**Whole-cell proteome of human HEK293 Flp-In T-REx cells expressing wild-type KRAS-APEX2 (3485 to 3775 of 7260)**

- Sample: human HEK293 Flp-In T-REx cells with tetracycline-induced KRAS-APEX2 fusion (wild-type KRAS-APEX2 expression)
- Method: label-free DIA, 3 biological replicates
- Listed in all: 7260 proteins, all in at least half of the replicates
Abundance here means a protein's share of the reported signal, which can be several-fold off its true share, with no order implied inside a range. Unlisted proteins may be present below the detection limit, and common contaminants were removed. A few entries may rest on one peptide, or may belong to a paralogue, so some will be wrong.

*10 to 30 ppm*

- ABAT
- ABCF3
- ABI2
- ABT1
- ACBD7
- ADAMTS1
- AGTRAP
- AKAP13
- AKT1S1
- ALG6
- AP1S2/AP1S1/AP1S3
- APIP
- ARFGAP2
- ARSA
- ATG101
- ATP2B4
- ATRX
- ATXN7L3B
- BACC1
- BAIAP2L1
- BCKDHB
- BLOC1S3
- BNIP1
- BOD1L1
- BORCS5
- BRCC3
- BRD8
- BUB1B
- C11orf54
- C17orf75
- C1orf52
- C2orf49
- CAMKK2
- CARNMT1
- CAV1
- CAVIN1
- CBR4
- CCDC25
- CCNA2
- CD46
- CD99L2
- CDC20
- CDC26
- CDC40
- CDK7
- CDKAL1
- CDKN2AIP
- CEP43
- CEP97
- CFAP410
- CHD7
- CHD8
- CHML
- CHP1
- COG4
- COG7
- COMTD1
- COPRS
- CRYZL1
- CTNNAL1
- CUX2/CUX1
- CYP2D6
- DAXX
- DCPS
- DCTD
- DDA1
- DDX28
- DHX40
- DIP2B
- DLG1
- DNAJC13
- DNAJC6
- DPH1
- DPH2
- DPM3
- DUSP12
- EFL1
- EHBP1
- EI24
- ELMO2
- ELOA
- EML1
- EPS15
- ERI1
- EXOC5
- FAM169A
- FASTKD2
- FBXO17
- FCF1
- FHL3
- FIS1
- FKBP9
- FOXK2
- FSD1
- FUNDC2
- GALNT7
- GATD1
- GCC1
- GDPD1
- GFUS
- GLRX
- GLYR1
- GNB4
- GNL3L
- GOLGA4
- GRK6
- GTPBP3
- H1-2
- HARS2
- HAUS6
- HECTD3
- HIKESHI
- HOXB5/HOXB7/HOXB8/…
- HS1BP3
- HTATIP2
- INPP1
- INPP5F
- INTS11
- INTS14
- IRS2
- ITCH
- ITGA2
- ITGA5
- ITPR2
- JMJD6
- JUN
- KCTD10
- KIF13B
- KIF2C
- L2HGDH
- LAMTOR1
- LAMTOR3
- LANCL2
- LMAN2L
- LPCAT3
- LYN/HCK
- LZIC
- MAP2K6
- MAP3K20
- MAPT
- MARK2
- MARK4
- MCCC1
- MED18
- MED29
- METTL2B/METTL2A
- METTL3
- MGST3
- MICU1
- MIPEP
- MKRN2
- MPZL1
- MRGBP
- MRPL35
- MRPL57
- MRPS14
- MRPS9
- MTR
- MVB12A
- MYO19
- NAA16
- NAT14
- NCAPD3
- NCAPG2
- NCDN
- NCK1
- NCR3LG1
- NDC80
- NEDD4L
- NELFCD
- NFKB1
- NHLRC3
- NID1
- NMD3
- NPTN
- NR2F1/NR2F2
- NRAS/HRAS
- NRBP1
- NSUN4
- OGDHL
- OPA3
- ORC3
- OSTF1
- OTUD6B
- PCBP3
- PDCD2
- PDF
- PDRG1
- PHF10
- PI4KB
- PIH1D1
- PIP4K2C
- PLIN3
- PLXNB2
- POGLUT3
- POLB
- POP1
- PPT2
- PRCP
- PRR27
- PRUNE1
- PRXL2A
- PSMG3
- PTGR3
- PXMP2
- RAB34
- RABEP2
- RALGAPA1
- RANBP9
- RARS2
- RBFOX2
- RBM12B
- RBM7
- RBMXL1
- RDH13
- REEP4
- RFTN1
- RILPL1
- RLIG1
- RNF113A/RNF113B
- ROCK1
- ROCK2
- RPS19BP1
- RPS6KB1
- RWDD4
- SCAMP4
- SCD5
- SCLY
- SCYL2
- SDE2
- SEL1L
- SESN2
- SFT2D2
- SHPK
- SKP2
- SMARCA1
- SMIM20
- SNRNP27
- SNRNP35
- SPINT2
- SRGAP2/SRGAP1
- SSX2/SSX3
- STRN
- STRN3
- STX6
- SUZ12
- SYS1
- SZRD1
- TACC3
- TAF7
- TBC1D13
- TBP/TBPL2
- TCEAL4
- TFAP2A/TFAP2C
- TFAP4
- THOC7
- THTPA
- TIMM21
- TKFC
- TMEM106B
- TMEM123
- TMEM201
- TNIP1
- TOR1AIP2
- TPP1
- TPRKB
- TRAM1
- TRIM24
- TRIQK
- TRMU
- TSPAN31/TSPAN13
- TSPY1/TSPY9/TSPY2/…
- TSSC4
- TSTD1
- UBA5
- UBE4A
- UPF2
- USP15
- VAC14
- VASP
- VKORC1L1
- WASF1
- WDHD1
- WDR33
- WDR48
- ZFAND6
- ZFYVE16
- ZMYM4
- ZNF330
- ZNF622
- ZNHIT2